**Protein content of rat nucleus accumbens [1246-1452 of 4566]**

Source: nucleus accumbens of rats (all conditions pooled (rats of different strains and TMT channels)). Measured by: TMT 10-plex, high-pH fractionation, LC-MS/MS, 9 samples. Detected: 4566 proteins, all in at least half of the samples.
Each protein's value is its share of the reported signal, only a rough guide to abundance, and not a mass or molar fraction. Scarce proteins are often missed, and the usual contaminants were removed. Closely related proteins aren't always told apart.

Noelin (Olfm1) [Q62609]: 0.012%; Copine-1 (Cpne1) [D4A1R8]: 0.012%; Fibrinogen alpha chain (Fga) [P06399]: 0.012%; Haptoglobin (Hp) [P06866]: 0.012%; Adhesion G protein-coupled receptor L1 (Adgrl1) [O88917]: 0.012%; Vigilin (Hdlbp) [Q9Z1A6]: 0.012%; SAP domain-containing ribonucleoprotein (Sarnp) [Q498U4]: 0.012%; Septin-11 (Septin11) [B3GNI6]: 0.012%; Histone H2B (Hist3h2bb) [D3ZNZ9]: 0.012%; Phosphoserine aminotransferase (Psat1) [A0A0G2K931]: 0.012%; Afadin (Afdn) [O35889]: 0.012%; Clustered mitochondria protein homolog (Cluh) [A0A0U1RRV5]: 0.012%; ADP-ribosylation factor-like protein 8B (Arl8b) [Q66HA6]: 0.012%; Deaminated glutathione amidase (Nit1) [Q7TQ94]: 0.012%; Profilin-2 (Pfn2) [Q9EPC6]: 0.012%; Cytochrome c, somatic (Cycs) [P62898]: 0.012%; Laminin subunit gamma-1 (Lamc1) [F1MAA7]: 0.012%; Transcriptional regulator protein Pur-beta (Purb) [Q68A21]: 0.012%; Thiol methyltransferase 1A (Tmt1a) [Q3KRE2]: 0.012%; RNA-splicing ligase RtcB homolog (Rtcb) [Q6AYT3]: 0.012%; Histidine triad nucleotide binding protein 2 (Hint2) [D4AB01]: 0.012%; Phosphatidylinositol-3,5-bisphosphate 3-phosphatase MTMR2 (Mtmr2) [D3ZA31]: 0.012%; NADH dehydrogenase [ubiquinone] 1 alpha subcomplex subunit 7 (Ndufa7) [A9UMV9]: 0.012%; Splicing factor 3b, subunit 2 (Sf3b2) [D3ZMS1]: 0.012%; Barrier-to-autointegration factor (Banf1) [Q9R1T1]: 0.012%; Cadherin-2 (Cdh2) [Q9Z1Y3]: 0.012%; 3-ketoacyl-CoA thiolase, mitochondrial (Acaa2) [P13437]: 0.012%; Tyrosine-protein phosphatase non-receptor type 5 (Ptpn5) [P35234]: 0.012%; AH receptor-interacting protein (Aip) [Q5FWY5]: 0.012%; N-acetylneuraminate-9-phosphate synthase (Nans) [B1WC26]: 0.012%.
Eukaryotic translation initiation factor 3 subunit B (Eif3b) [Q4G061]: 0.012%; Laminin subunit beta-2 (Lamb2) [P15800]: 0.012%; Phosphatidylinositol 4-phosphate 5-kinase type-1 gamma (Pip5k1c) [Q5I6B8]: 0.012%; Rho GTPase-activating protein 44 (Arhgap44) [F1LQX4]: 0.012%; Spermidine synthase (Srm) [Q99MI5]: 0.012%; RAP1 GTPase activating protein 2 (Rap1gap2) [A0A0G2K0S7]: 0.012%; Vacuolar protein sorting-associated protein 33B (Vps33b) [Q63616]: 0.012%; Monoglyceride lipase (Mgll) [Q8R431]: 0.012%; Rho guanine nucleotide exchange factor 2 (Arhgef2) [Q5FVC2]: 0.012%; E3 ubiquitin-protein ligase NEDD4 (Nedd4) [Q62940]: 0.012%; Ras-related protein Rab-1B (Rab1b) [P10536]: 0.012%; Small nuclear ribonucleoprotein polypeptide B2 (Snrpb2) [B5DEQ4]: 0.012%; Atlastin GTPase 2 (Atl2) [F1LQ09]: 0.012%; Endoplasmic reticulum lectin (Erlec1) [D3ZF97]: 0.012%; ATP-dependent (S)-NAD(P)H-hydrate dehydratase (Naxd) [D4AAT7]: 0.012%; NADH dehydrogenase [ubiquinone] 1 alpha subcomplex subunit 12 (Ndufa12) [F1LXA0]: 0.012%; Protein SGT1 homolog (Sugt1) [B0BN85]: 0.012%; RuvB-like 1 (Ruvbl1) [P60123]: 0.012%; Metabotropic glutamate receptor 2 (Grm2) [P31421]: 0.012%; Gamma-aminobutyric acid type B receptor subunit 1 (Gabbr1) [Q9Z0U4]: 0.012%; Aldehyde dehydrogenase family 3 member A2 (Aldh3a2) [P30839]: 0.012%; Pre-mRNA-processing factor 19 (Prpf19) [Q9JMJ4]: 0.012%; ERO1-like protein alpha (Ero1a) [Q8R4A1]: 0.012%; Rho GTPase-activating protein 35 (Arhgap35) [P81128]: 0.012%; La ribonucleoprotein 1, translational regulator (Larp1) [F1M062]: 0.012%; Vbp1 [M0R919]: 0.012%; Ubiquitin-like-conjugating enzyme ATG3 (Atg3) [Q6AZ50]: 0.012%; Actin-binding LIM protein 2 (Ablim2) [Q6KC51]: 0.012%; Cyclin-dependent kinase 18 (Cdk18) [O35832]: 0.012%; Putative hydrolase DDAH2 (Ddah2) [Q6MG60]: 0.012%.
Calcium/calmodulin-dependent protein kinase type IV (Camk4) [P13234]: 0.012%; Mitofusin-2 (Mfn2) [Q8R500]: 0.012%; Serine/threonine-protein phosphatase 2A 56 kDa regulatory subunit (Ppp2r5e) [D3ZHI9]: 0.012%; RNA binding protein fox-1 homolog 2 (Rbfox2) [A1A5R1]: 0.012%; Cyclin-dependent kinase inhibitor 1B (Cdkn1b) [O08769]: 0.012%; Bifunctional coenzyme A synthase (Coasy) [Q5XIA5]: 0.012%; Receptor-type tyrosine-protein phosphatase N2 (Ptprn2) [Q63475]: 0.012%; Ethylmalonyl-CoA decarboxylase (Echdc1) [Q6AYG5]: 0.012%; Fibrinogen gamma chain (Fgg) [P02680]: 0.012%; RAN GTPase activating protein 1 (Rangap1) [F1MAA5]: 0.012%; Long-chain specific acyl-CoA dehydrogenase, mitochondrial (Acadl) [P15650]: 0.012%; Leucine-rich repeat-containing protein 59 (Lrrc59) [Q5RJR8]: 0.012%; V-type proton ATPase subunit G (Atp6v1g2) [Q8R2H0]: 0.011%; Acyl-coenzyme A thioesterase THEM4 (Them4) [Q566R0]: 0.011%; Interleukin enhancer-binding factor 3 (Ilf3) [Q9JIL3]: 0.011%; F-box protein 41 (Fbxo41) [A0A0G2K9A9]: 0.011%; Ciliary rootlet coiled-coil, rootletin (Crocc) [D4AD05]: 0.011%; Large ribosomal subunit protein eL19 (Rpl19) [P84100]: 0.011%; Calcium/calmodulin-dependent protein kinase kinase 1 (Camkk1) [P97756]: 0.011%; NmrA-like family domain-containing protein 1 (Nmral1) [P86172]: 0.011%; 26S proteasome non-ATPase regulatory subunit 8 (Psmd8) [F1LMQ3]: 0.011%; A0A096MJG7: 0.011%; AP-2 complex subunit sigma (Ap2s1) [P62744]: 0.011%; Omega-amidase NIT2 (Nit2) [Q497B0]: 0.011%; Gamma-aminobutyric acid type B receptor subunit 2 (Gabbr2) [O88871]: 0.011%; SH3 domain-containing kinase-binding protein 1 (Sh3kbp1) [Q925Q9]: 0.011%; Armadillo repeat-containing protein 10 (Armc10) [B1WBW4]: 0.011%; Chronophin (Pdxp) [Q8VD52]: 0.011%; Elongation factor 1-beta (Eef1b2) [A6IPG1]: 0.011%; Thioredoxin-related transmembrane protein 1 (Tmx1) [Q52KJ9]: 0.011%.
Xaa-Pro dipeptidase (Pepd) [Q5I0D7]: 0.011%; WD repeat-containing protein 48 (Wdr48) [D3Z8C7]: 0.011%; Calpain-2 catalytic subunit (Capn2) [Q07009]: 0.011%; Large proline-rich protein BAG6 (Bag6) [Q6MG49]: 0.011%; Rho guanine nucleotide exchange factor 7 (Arhgef7) [O55043]: 0.011%; Teneurin transmembrane protein 4 (Tenm4) [F1LZ38]: 0.011%; Ubiquitin carboxyl-terminal hydrolase isozyme L3 (Uchl3) [Q91Y78]: 0.011%; Teneurin-3 (Tenm3) [F1LV44]: 0.011%; Isoleucine--tRNA ligase, cytoplasmic (Iars1) [F1LS86]: 0.011%; Sulfotransferase 4A1 (Sult4a1) [P63047]: 0.011%; Tight junction protein ZO-1 (Tjp1) [A0A0G2K2P5]: 0.011%; Dnajc11 [B1WBY5]: 0.011%; Mitochondrial pyruvate carrier 1 (Mpc1) [P63031]: 0.011%; Calcium/calmodulin-dependent protein kinase type II subunit gamma (Camk2g) [P11730]: 0.011%; Cytoplasmic dynein 1 intermediate chain 1 (Dync1i1) [Q63100]: 0.011%; Apoptosis inhibitor 5 (Api5) [B1WC49]: 0.011%; Phosphoribosylformylglycinamidine synthase (Pfas) [D4AB17]: 0.011%; G-protein-signaling modulator 1 (Gpsm1) [Q9R080]: 0.011%; Neuroligin-3 (Nlgn3) [Q62889]: 0.011%; Major prion protein (Prnp) [P13852]: 0.011%; Tubulin-specific chaperone D (Tbcd) [F1M1D5]: 0.011%; Protein kinase C delta type (Prkcd) [P09215]: 0.011%; Serine/threonine-protein kinase PAK 3 (Pak3) [Q62829]: 0.011%; Palm2 [A0A096MIZ1]: 0.011%; Ethanolamine-phosphate cytidylyltransferase (Pcyt2) [O88637]: 0.011%; Eukaryotic translation initiation factor 2 subunit 1 (Eif2s1) [P68101]: 0.011%; Guanine nucleotide-binding protein subunit beta-4 (Gnb4) [O35353]: 0.011%; Serine/threonine-protein kinase SIK3 (Sik3) [M0RD40]: 0.011%; NADH dehydrogenase [ubiquinone] 1 alpha subcomplex subunit 5 (Ndufa5) [Q63362]: 0.011%; Plakophilin 4 (Pkp4) [F1M2K6]: 0.011%.
Syntaxin-binding protein 6 (Stxbp6) [D3ZCI5]: 0.011%; Plastin-3 (Pls3) [Q63598]: 0.011%; HECT-type E3 ubiquitin transferase (Nedd4l) [F1LRN8]: 0.011%; Protein phosphatase inhibitor 2 (Ppp1r2) [P50411]: 0.011%; Peptidyl-prolyl cis-trans isomerase F, mitochondrial (Ppif) [P29117]: 0.011%; Abracl [D3ZSL2]: 0.011%; N-acylneuraminate cytidylyltransferase (Cmas) [P69060]: 0.011%; Cysteine sulfinic acid decarboxylase (Csad) [Q64611]: 0.011%; Diras2 [D3ZHX3]: 0.011%; Medium-chain acyl-CoA ligase ACSF2, mitochondrial (Acsf2) [Q499N5]: 0.011%; Prefoldin subunit 2 (Pfdn2) [B0BN18]: 0.011%; Neutral cholesterol ester hydrolase 1 (Nceh1) [B2GV54]: 0.011%; Coiled-coil and C2 domain-containing protein 1A (Cc2d1a) [Q66HA5]: 0.011%; Small G protein signaling modulator 1 (Sgsm1) [D3ZAS2]: 0.011%; N-terminal EF-hand calcium-binding protein 2 (Necab2) [F1LQY6]: 0.011%; Carboxymethylenebutenolidase homolog (Cmbl) [Q7TP52]: 0.011%; Murinoglobulin-1 (Mug1) [Q03626]: 0.011%; Glutamate receptor ionotropic, NMDA 2B (Grin2b) [Q00960]: 0.011%; Ubiquitin-like modifier-activating enzyme 6 (Uba6) [D4A8H3]: 0.011%; TIP41-like protein (Tiprl) [A2VCX1]: 0.011%; Secretogranin-3 (Scg3) [P47868]: 0.011%; Filamin B (Flnb) [D4A8D5]: 0.011%; Brefeldin A-inhibited guanine nucleotide-exchange protein 1 (Arfgef1) [D4A631]: 0.011%; receptor protein-tyrosine kinase (Epha4) [D3ZZK3]: 0.011%; Proteasome subunit beta type-4 (Psmb4) [P34067]: 0.011%; UDP-glucose:glycoprotein glucosyltransferase 1 (Uggt1) [Q9JLA3]: 0.011%; Synaptic vesicle glycoprotein 2C (Sv2c) [Q9Z2I6]: 0.011%; ATPase Get3 (Get3) [G3V9T7]: 0.011%; ATP synthase subunit s, mitochondrial (Dmac2l) [Q5XIM4]: 0.011%; Leucine-rich repeat-containing protein 7 (Lrrc7) [P70587]: 0.011%.
Guanine nucleotide-binding protein G(s) subunit alpha isoforms short (Gnas) [P63095]: 0.011%; Thioredoxin-like protein 1 (Txnl1) [Q920J4]: 0.011%; Heparan sulfate proteoglycan 2 (Hspg2) [F1LTJ5]: 0.011%; Calcium uptake protein 1, mitochondrial (Micu1) [Q6P6Q9]: 0.011%; Mitochondrial adenyl nucleotide antiporter SLC25A25 (Slc25a25) [Q8K3P6]: 0.011%; Cyp46a1 protein (Cyp46a1) [F7EN52]: 0.011%; Junction plakoglobin (Jup) [Q6P0K8]: 0.011%; Proteasome subunit beta type-2 (Psmb2) [P40307]: 0.011%; Receptor-type tyrosine-protein phosphatase (Ptpra) [Q66HJ7]: 0.011%; SEC24 homolog C, COPII coat complex component (Sec24c) [A0A0G2JZF0]: 0.011%; Acetyl-coenzyme A synthetase (Acss1) [D3ZZN3]: 0.01%; Pinin (Pnn) [D3ZAY8]: 0.01%; Kinesin-like protein (Kif3b) [D3ZI07]: 0.01%; Brain-enriched guanylate kinase-associated protein (Begain) [O88881]: 0.01%; Lymphocyte cytosolic protein 1 (Lcp1) [Q5XI38]: 0.01%; Histone-lysine N-methyltransferase SETD7 (Setd7) [D4ADE5]: 0.01%; Fibronectin type III and SPRY domain-containing protein 1 (Fsd1) [B1H2A2]: 0.01%; Alanine aminotransferase 1 (Gpt) [P25409]: 0.01%; Non-histone chromosomal protein HMG-17 (Hmgn2) [P18437]: 0.01%; Disco-interacting protein 2 homolog B (Dip2b) [A0A0G2JY22]: 0.01%; Ras-related protein Rab-4B (Rab4b) [P51146]: 0.01%; Chromodomain-helicase-DNA-binding protein 4 (Chd4) [E9PU01]: 0.01%; Dcaf7 [B2RZ68]: 0.01%; Developmentally regulated GTP binding protein 2 (Drg2) [A0A0G2KAI8]: 0.01%; Signal transducing adaptor molecule (Stam) [B5DF55]: 0.01%; Serine/threonine-protein phosphatase 2A catalytic subunit beta isoform (Ppp2cb) [P62716]: 0.01%; ELKS/Rab6-interacting/CAST family member 1 (Erc1) [Q811U3]: 0.01%; Splicing factor U2AF subunit (U2af2) [F2Z3T9]: 0.01%; C-Jun-amino-terminal kinase-interacting protein 4 (Spag9) [E9PSJ4]: 0.01%; Acyl-CoA dehydrogenase family, member 8 (Acad8) [M0RDK9]: 0.01%.
Sarcolemmal membrane-associated protein (Slmap) [P0C219]: 0.01%; High mobility group protein B1 (Hmgb1) [P63159]: 0.01%; Metallothionein-3 (Mt3) [P37361]: 0.01%; LOC682489 [D4A4F9]: 0.01%; SEC14-like protein 2 (Sec14l2) [Q99MS0]: 0.01%; Flna [C0JPT7]: 0.01%; Sodium-driven chloride bicarbonate exchanger (Slc4a10) [Q80ZA5]: 0.01%; Eukaryotic translation initiation factor 3 subunit D (Eif3d) [Q6AYK8]: 0.01%; Ral GTPase-activating protein subunit beta (Ralgapb) [P86410]: 0.01%; Synaptotagmin-2 (Syt2) [P29101]: 0.01%; Proteasome subunit beta type-5 (Psmb5) [P28075]: 0.01%; Ubiquinone biosynthesis protein COQ9, mitochondrial (Coq9) [Q68FT1]: 0.01%; Junctional adhesion molecule C (Jam3) [Q68FQ2]: 0.01%; Tmem65 [F1LQZ0]: 0.01%; Fibrinogen beta chain (Fgb) [P14480]: 0.01%; Erlin-2 (Erlin2) [B5DEH2]: 0.01%; Ubap2l [A0A0G2JYC6]: 0.01%; Tubulin-specific chaperone A (Tbca) [Q6PEC1]: 0.01%; Proteasome subunit alpha type-5 (Psma5) [P34064]: 0.01%; Heat shock 70 kDa protein 1B (Hspa1b/Hspa1a) [P0DMW1]: 0.01%; Cadherin-13 (Cdh13) [Q8R490]: 0.01%; WD repeat domain phosphoinositide-interacting protein 2 (Wipi2) [Q6AY57]: 0.01%; EARP and GARP complex-interacting protein 1 (Eipr1) [Q5PPK9]: 0.01%; Myeloid leukemia factor 2 (Mlf2) [D3ZPN3]: 0.01%; Vesicle-associated membrane protein 7 (Vamp7) [Q9JHW5]: 0.01%; Asparagine synthetase [glutamine-hydrolyzing] (Asns) [P49088]: 0.01%; Serpin H1 (Serpinh1) [P29457]: 0.0099%.